## Homo sapiens ARHGEF7 (Rho guanine nucleotide exchange factor 7) (entries 1 to 261 of 785)

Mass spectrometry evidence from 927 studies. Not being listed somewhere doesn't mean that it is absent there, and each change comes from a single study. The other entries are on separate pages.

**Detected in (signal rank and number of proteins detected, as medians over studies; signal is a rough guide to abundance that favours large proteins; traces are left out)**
- iPSC-derived retinal pigment epithelium; #320 of 7600 (1 study)
- OCI-Ly1 cells; #490 of 7900 (1 study)
- prefrontal cortex; #550 of 8500 (1 study)
- middle temporal gyrus; #470 of 3200 (1 study)
- GSC456 glioblastoma stem cells; #760 of 7000 (1 study)
- testis; #720 of 5700 (1 study)
- sensorimotor cortex; #540 of 3200 (1 study)
- JJN-3 cells; #900 of 8400 (1 study)
- circulating osteoprogenitor cells; #530 of 2900 (1 study)
- RC-K8 cells; #930 of 7800 (1 study)
- VCaP cells; #860 of 6300 (2 studies, 610 to 1100)
- NCI-H660 cells; #1200 of 9500 (1 study)
- kidney tubular epithelial cells; #1200 of 9200 (1 study)
- HFFF2 cells (Homo sapiens with Human betaherpesvirus 5); #1000 of 6800 (1 study)
- embryoid bodies; #1100 of 7200 (1 study)
- TIG-3 cells; #1000 of 6700 (1 study)
- HLE-B3 cells; #870 of 4600 (1 study)
- cultured adipocytes; #1000 of 6000 (1 study)
- CHME3 cells; #850 of 3800 (1 study)
- white matter; #1000 of 5200 (2 studies, 980 to 1000)
- endothelial cells; #920 of 4300 (1 study)
- metastatic pancreatic ductal adenocarcinoma tumor; #1200 of 7000 (1 study)
- NCI-H1568 cells; #1200 of 7200 (1 study)
- 2-cell embryo; #1200 of 6100 (1 study)
- HFFF2 cells; #1200 of 6700 (1 study)
- pancreatic tumor; #1400 of 8200 (2 studies)
- internal thoracic artery endothelial cells; #850 of 3000 (1 study)
- K029A cells; #1300 of 6600 (1 study)
- iPSC-derived neural cells; #1400 of 8300 (1 study)
- hippocampal graft (Homo sapiens with Mus musculus); #1400 of 7600 (1 study)
- cerebral cortex; #1200 of 5500 (5 studies, 730 to 1700)
- Mast97 cells; #1500 of 8700 (1 study)
- blood serum; #580 of 1300 (1 study)
- BxPC-3 cells; #940 of 3400 (2 studies, 920 to 950)
- germinal vesicle oocytes; #1300 of 6000 (1 study)
- platelets; #910 of 3100 (5 studies, 740 to 1200)
- KCNR cells; #1500 of 8700 (1 study)
- VL-17A cells; #1300 of 6100 (1 study)
- fibroblasts (Homo sapiens with human cytomegalovirus); #1400 of 6600 (1 study)
- glioblastoma tumor; #940 of 3100 (1 study)
- retinal pigment epithelium; #1400 of 7100 (1 study)
- peripheral blood mononuclear cells; #1300 of 6100 (4 studies, 890 to 1600)
- Merkel cell carcinoma xenograft tumor (Homo sapiens with Mus musculus); #1800 of 11000 (1 study)
- iPSC-derived neuronal cells; #1500 of 7600 (1 study)
- medulloblastoma; #1500 of 7700 (2 studies, 1200 to 1900)
- iPSC-derived astrocytes (Homo sapiens with JC polyomavirus); #1500 of 7600 (1 study)
- SW1990 cells; #1500 of 7000 (1 study)
- iPSC-derived cortical neurons; #1300 of 5500 (2 studies, 600 to 2000)
- COR-L24 cells; #1600 of 8500 (1 study)
- placenta barrier model; #1500 of 7000 (1 study)
- foreskin fibroblasts; #1300 of 5100 (2 studies, 900 to 1700)
- parietal cortex; #1100 of 3700 (1 study)
- QBI-293 cells; #1500 of 7000 (1 study)
- MOLT-4 cells; #1400 of 5600 (2 studies, 1200 to 1600)
- NBL-S cells; #1200 of 3900 (1 study)
- cortical organoids; #1300 of 4900 (4 studies, 760 to 1600)
- urothelial cells (Homo sapiens with BK polyomavirus); #1600 of 7500 (1 study)
- BT-20 cells; #1700 of 8100 (1 study)
- hippocampus; #1200 of 4100 (4 studies, 950 to 3500)
- LX-2 cells; #1600 of 7300 (2 studies, 1500 to 1800)
- urothelial cells; #1600 of 7500 (1 study)
- dorsolateral prefrontal cortex; #1000 of 2800 (1 study)
- memory T cells; #1400 of 5500 (1 study)
- cancer cell lines; #1600 of 6900 (2 studies, 1100 to 2200)
- LM2 cells; #1700 of 7400 (1 study)
- MAST109 cells; #1800 of 8700 (1 study)
- cerebellum; #1200 of 3700 (5 studies, 730 to 1700)
- liver sinusoidal endothelial cells; #1600 of 6800 (1 study)
- HaCaT cells (Homo sapiens with Human alphaherpesvirus 1); #1500 of 5800 (1 study)
- RKO cells; #1500 of 5900 (7 studies, 870 to 2500)
- dermal lymphatic endothelial cells; #1300 of 4600 (1 study)
- SH-SY5Y cells; #1700 of 7500 (12 studies, middle half 1600 to 2100)
- patient-derived tumoroids; #1600 of 6600 (1 study)
- midbrain organoids; #1300 of 4400 (2 studies, 1100 to 1500)
- iPSC-derived dopaminergic neurons; #1900 of 8800 (1 study)
- monocyte-derived mature dendritic cells (Homo sapiens with Human alphaherpesvirus 2); #1300 of 3900 (1 study)
- cancer-associated fibroblasts; #1700 of 6700 (2 studies, 1600 to 1700)
- fibroblasts (Homo sapiens with Murine respirovirus); #1700 of 7300 (1 study)
- luminal progenitor cells; #1600 of 5800 (1 study)
- brain; #1400 of 4900 (4 studies, 1400 to 1900)
- hESC-derived organoids; #1700 of 7200 (1 study)
- HPAC cells; #1600 of 6100 (1 study)
- JeKo-1 cells; #1500 of 5500 (1 study)
- temporal cortex; #1400 of 4800 (2 studies, 1400 to 1500)
- SGBS preadipocytes; #1100 of 2600 (1 study)
- bone marrow mesenchymal stromal cells; #1600 of 5800 (1 study)
- ME-1 cells; #1600 of 5800 (1 study)
- naive T cells; #1500 of 5400 (1 study)
- lymphoma cell lines; #2000 of 9100 (1 study)
- thymus; #1200 of 3100 (1 study)
- HFFF-TERT fibroblasts (Homo sapiens with Human betaherpesvirus 5); #1800 of 7000 (2 studies, 1700 to 1800)
- monocyte-derived mature dendritic cells (Homo sapiens with Human alphaherpesvirus 1); #1300 of 3900 (1 study)
- substantia nigra; #1500 of 5000 (2 studies, 1400 to 1600)
- medulloblastoma tumor; #1900 of 8300 (1 study)
- B-ALL cells; #900 of 1800 (1 study)
- LOUCY cells; #1300 of 3600 (1 study)
- iPSC-derived cardioids; #1400 of 4600 (1 study)
- osteoblasts; #1800 of 7100 (1 study)
- Hs 578T cells; #1600 of 5600 (2 studies, 1100 to 2100)
- NCI-H929 cells; #2000 of 8500 (1 study)
- lymphoblastoid cells; #1300 of 3600 (2 studies, 940 to 1600)
- melanoma; #1800 of 7400 (2 studies, 600 to 3100)
- NLF cells; #1300 of 3600 (1 study)
- neural stem cells; #2000 of 8400 (2 studies, 1900 to 2100)
- SK-N-SH cells (Homo sapiens with Severe acute respiratory syndrome coronavirus 2); #1500 of 4600 (1 study)
- CD4+CCR6+ T cells; #1500 of 5000 (1 study)
- A549 cells (Homo sapiens with Severe acute respiratory syndrome coronavirus 2); #1700 of 6000 (2 studies, 1500 to 1900)
- giant cell tumor of bone cells; #1800 of 7000 (1 study)
- SW1463 cells; #2000 of 8600 (1 study)
- A-498 cells; #1600 of 5300 (2 studies, 1200 to 2000)
- mesenchymal stem cells; #1800 of 6900 (2 studies, 1700 to 2000)
- osteosarcoma cells; #1900 of 7100 (1 study)
- iPSC-derived endothelial cells; #1800 of 6700 (1 study)
- mammary epithelial and breast cancer cell lines; #1500 of 4300 (1 study)
- synovial fibroblasts; #1700 of 6000 (1 study)
- mature monocyte-derived dendritic cells; #1400 of 3800 (1 study)
- LPS141 cells; #1800 of 6600 (1 study)
- diffuse intrinsic pontine glioma cells; #1100 of 2600 (1 study)
- interventricular septum; #1700 of 5400 (1 study)
- nasal mucosa; #1400 of 4000 (1 study)
- tumor; #1800 of 6200 (1 study)
- liver metastasis; #1900 of 7000 (1 study)
- TEX cells; #1900 of 6800 (1 study)
- SaOS-2 cells; #1700 of 5400 (2 studies, 1400 to 2000)
- iPSC-derived macrophages; #1500 of 4500 (4 studies, 1500 to 1900)
- kidney tubulointerstitium; #1900 of 6800 (1 study)
- HMy2.C1R cells; #2000 of 7700 (1 study)
- prostate tumor orthograft (Homo sapiens with Mus musculus); #1300 of 3000 (1 study)
- occipital cortex; #1400 of 3800 (1 study)
- CD34+ hematopoietic stem/progenitor cells; #1900 of 7000 (1 study)
- ML-2 cells; #1800 of 5800 (1 study)
- U1 cells (Homo sapiens with Human immunodeficiency virus 1); #1900 of 6400 (1 study)
- exocrine pancreas; #1800 of 5800 (2 studies, 1400 to 2100)
- frontal cortex; #1500 of 3900 (4 studies, 480 to 1900)
- lung; #1600 of 4600 (4 studies, 1300 to 2600)
- adrenal gland; #1900 of 6300 (3 studies, 1400 to 2400)
- skeletal muscle myotubes; #1400 of 3300 (1 study)
- monocyte-derived mature dendritic cells; #1500 of 3900 (1 study)
- HaCaT cells; #1800 of 5800 (5 studies, 1500 to 3200)
- KM12L4a cells; #1800 of 5600 (1 study)
- pluripotent stem cell-derived neurons; #1500 of 4100 (1 study)
- NCI-H292 cells; #1800 of 6000 (1 study)
- mobilized peripheral blood CD34+ cells; #2200 of 8300 (1 study)
- PL-21 cells; #1800 of 5700 (1 study)
- SUM159PT cells; #1900 of 6400 (3 studies, 1400 to 2300)
- endothelial colony forming cells; #2200 of 8300 (1 study)
- Mono-Mac-6 cells; #1900 of 6000 (1 study)
- HPB-ALL cells; #1400 of 3200 (1 study)
- SD-1 cells; #1800 of 5700 (1 study)
- coronary artery endothelial cells; #1700 of 4700 (3 studies, 1200 to 2000)
- leukemic stem/progenitor cells; #2200 of 7800 (1 study)
- Jurkat cells; #1900 of 5900 (16 studies, middle half 1400 to 2400)
- iPSC-derived myoblasts; #1900 of 5700 (1 study)
- Ishikawa cells; #1800 of 5400 (2 studies, 1600 to 1900)
- articular chondrocytes; #2100 of 7200 (1 study)
- LS1034 cells; #2200 of 7900 (1 study)
- dental pulp stem cells; #1600 of 4400 (1 study)
- iPSC-derived microglia; #2000 of 6700 (2 studies, 1200 to 2800)
- bone marrow mesenchymal stem cells; #2100 of 7100 (1 study)
- HFFF-TERT fibroblasts (Homo sapiens with Vaccinia virus); #2100 of 6900 (2 studies, 1900 to 2300)
- pancreatic islets; #1900 of 5800 (2 studies, 1800 to 2000)
- KM12C cells; #2100 of 6800 (1 study)
- 92-1 cells; #1400 of 2900 (1 study)
- iris; #1300 of 2800 (1 study)
- mesangial cells; #2100 of 6800 (1 study)
- temporal lobe; #1600 of 3800 (1 study)
- GP2d cells; #2000 of 6200 (1 study)
- HFFF-TERT fibroblasts (Homo sapiens with human cytomegalovirus); #1900 of 5800 (1 study)
- SW620 cells; #2000 of 6500 (5 studies, 1600 to 2900)
- SK-BR-3 cells; #1900 of 5700 (2 studies, 1700 to 2100)
- LS180 cells; #2700 of 11000 (1 study)
- OVCAR-8 cells; #2000 of 6300 (2 studies, 1500 to 2500)
- occipital artery; #1700 of 4200 (1 study)
- A375 cells; #2000 of 6100 (11 studies, middle half 2000 to 2500)
- A549-hACE2 cells (Homo sapiens with Severe acute respiratory syndrome coronavirus 2); #2100 of 6700 (1 study)
- induced neurons; #2000 of 5900 (5 studies, 1400 to 2700)
- MCF10A cells; #2100 of 6800 (6 studies, 1500 to 4100)
- iPSC-derived neurons; #2100 of 6800 (6 studies, 1500 to 2200)
- colon cancer cells; #2000 of 6100 (1 study)
- KM12 cells; #1900 of 5500 (2 studies, 1800 to 2000)
- myoblasts; #1500 of 3400 (1 study)
- low-grade serous ovarian carcinoma cell lines; #1900 of 5500 (1 study)
- kidney; #1700 of 4500 (3 studies, 1600 to 2000)
- aortic endothelial cells; #2000 of 6100 (2 studies, 1100 to 3000)
- colorectal cancer organoids; #2100 of 6300 (2 studies, 1500 to 2600)
- OKF6/TERT1 cells; #1700 of 4100 (1 study)
- dermal microvascular endothelial cells; #2100 of 6700 (2 studies, 2100 to 2200)
- cholangiocytes; #2300 of 7500 (1 study)
- blood platelets; #1100 of 1900 (3 studies, 830 to 1100)
- iPSC-derived cardiomyocytes; #2100 of 6200 (5 studies, 1700 to 3200)
- bronchial epithelial cells; #1900 of 5500 (1 study)
- epidermis of skin equivalent; #1600 of 3700 (1 study)
- A549-hACE2 cells; #2100 of 6700 (1 study)
- HK-2 cells (Homo sapiens with Severe acute respiratory syndrome coronavirus 2); #1700 of 4300 (1 study)
- lentoid bodies; #2500 of 8700 (1 study)
- myoblasts (Homo sapiens with Zika virus); #1500 of 3300 (1 study)
- HFFF-TERT fibroblasts; #2200 of 6900 (2 studies, 1900 to 2500)
- ovarian tumor; #2300 of 7300 (3 studies, 2300 to 2800)
- HT-29 cells; #2300 of 7500 (5 studies, 1300 to 3900)
- RS4;11 cells; #2000 of 5800 (1 study)
- cardiac endothelial cells; #2400 of 8400 (1 study)
- NB1 cells; #2400 of 8300 (2 studies, 1800 to 3000)
- craniopharyngioma; #1900 of 5300 (1 study)
- renal proximal tubular epithelial cells; #2300 of 7500 (1 study)
- renal proximal tubular epithelial cells (Homo sapiens with BK polyomavirus); #2300 of 7500 (1 study)
- bronchial epithelial cells (Homo sapiens with Severe acute respiratory syndrome-related coronavirus); #2000 of 5400 (1 study)
- QH cells; #1600 of 3500 (1 study)
- neural progenitor cells; #2300 of 7300 (3 studies, 1800 to 3400)
- neurons; #2000 of 5800 (1 study)
- tear fluid; #1500 of 3200 (2 studies, 1500 to 1600)
- temporal artery; #1700 of 4200 (1 study)
- hepatic stellate cells; #2200 of 6400 (1 study)
- MD55A3 cells; #2400 of 7700 (1 study)
- H9 embryonic stem cells; #1800 of 4600 (1 study)
- premotor cortex; #1600 of 3700 (1 study)
- glioma stem cells; #2500 of 8500 (2 studies, 2300 to 2700)
- ARPE-19 cells; #2200 of 6600 (2 studies, 1700 to 2700)
- double-positive cells; #2100 of 5800 (1 study)
- NB4 cells; #2100 of 6000 (1 study)
- SK-N-SH cells (Homo sapiens with Japanese encephalitis virus); #1500 of 3200 (1 study)
- SW480 cells; #2400 of 7400 (6 studies, 1400 to 2600)
- HMC3 cells; #2500 of 8200 (1 study)
- oocytes; #1200 of 1900 (1 study)
- valve interstitial cells; #2400 of 7600 (1 study)
- stem cell-derived cerebral organoids; #2000 of 5600 (1 study)
- neutrophils; #1700 of 3900 (2 studies, 1500 to 2000)
- thoracic aorta; #2300 of 6800 (1 study)
- olfactory bulb; #1500 of 3000 (2 studies, 1200 to 1900)
- MDA-MB-231 cells; #2100 of 5700 (20 studies, middle half 1800 to 2600)
- GAMG cells; #2300 of 7000 (2 studies, 2000 to 2600)
- coronary artery smooth muscle cells; #1700 of 3600 (2 studies, 1400 to 1900)
- HCT116 cells; #2100 of 5700 (27 studies, middle half 1700 to 2700)
- high-grade glioma; #1900 of 4600 (1 study)
- P12-ICHIKAWA cells; #1600 of 3300 (1 study)
- BT-474 cells; #2100 of 5800 (4 studies, 1700 to 2800)
- TT cells; #2500 of 8100 (1 study)
- EGI-1 cells; #2100 of 5800 (1 study)
- cardiac organoids; #2300 of 6600 (1 study)
- iPSC-derived midbrain dopaminergic neurons; #2300 of 6800 (2 studies, 2100 to 2500)
- HFE145 cells; #1400 of 2400 (1 study)
- umbilical vein endothelial cells; #2200 of 5900 (3 studies, 1700 to 2800)
- colon organoids; #2100 of 5400 (2 studies, 1800 to 2400)
- transplanted colon organoids; #1900 of 4700 (1 study)
- BT-549 cells; #2200 of 5900 (4 studies, 1500 to 2500)
- liver endothelial cells; #2600 of 8400 (1 study)
- SW48 cells; #1600 of 3400 (1 study)
- UPMM2 cells; #1500 of 3000 (1 study)
- bronchial epithelial cells (Homo sapiens with Severe acute respiratory syndrome coronavirus 2); #2100 of 5400 (1 study)
- epidermis; #1500 of 2600 (1 study)
- SU-DIPGXIII cells; #1400 of 2600 (1 study)
- SET-2 cells; #2200 of 5900 (1 study)
- SK-MEL-147 cells; #2500 of 8000 (1 study)
- MM6 cells; #2200 of 5900 (1 study)
- KM12SM cells; #2300 of 6700 (1 study)
- NT2-D1 cells; #2000 of 4800 (1 study)
- dentate gyrus; #2000 of 4900 (1 study)
- HEK293 cells; #2400 of 6900 (34 studies, middle half 2000 to 2800)
- pericytes (Homo sapiens with Severe acute respiratory syndrome coronavirus 2); #2300 of 6500 (1 study)
- SK-N-SH cells; #1600 of 3300 (1 study)
- KARPAS-45 cells; #1700 of 3400 (1 study)
- kidney endothelial cells; #2700 of 8500 (1 study)